# ATL3, ATL3 protein in Bos taurus [A5PJD6]

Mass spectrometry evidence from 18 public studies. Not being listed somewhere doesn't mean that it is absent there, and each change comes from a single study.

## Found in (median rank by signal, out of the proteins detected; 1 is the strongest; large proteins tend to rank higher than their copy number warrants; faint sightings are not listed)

- myoblasts — rank 560 of 4800 (1 study)
- embryo — rank 400 of 1700 (1 study)
- granulosa cells — rank 610 of 4100 (1 study)
- rumen epithelium — rank 550 of 3000 (1 study)
- 4-6 cell embryo — rank 430 of 1600 (1 study)
- testis — rank 880 of 4400 (1 study)
- 8-12 cell embryo — rank 610 of 1600 (1 study)
- anterior pituitary — rank 970 of 3800 (1 study)
- arcuate nucleus — rank 1200 of 4300 (1 study)
- kidney — rank 1300 of 5200 (1 study)
- corpus luteum — rank 830 of 1700 (1 study)
- sperm — rank 860 of 1700 (3 studies, 810 to 1500)
- endometrial epithelial cells — rank 970 of 1700 (1 study)
- milk somatic cells — rank 930 of 1500 (1 study)
- cumulus cells — rank 1200 of 2100 (1 study)
- submandibular gland — rank 1700 of 3100 (1 study)
- MDBK cells (Bos taurus with Caprine alphaherpesvirus 1) — rank 1700 of 3100 (1 study)
- MDBK cells — rank 1800 of 3100 (1 study)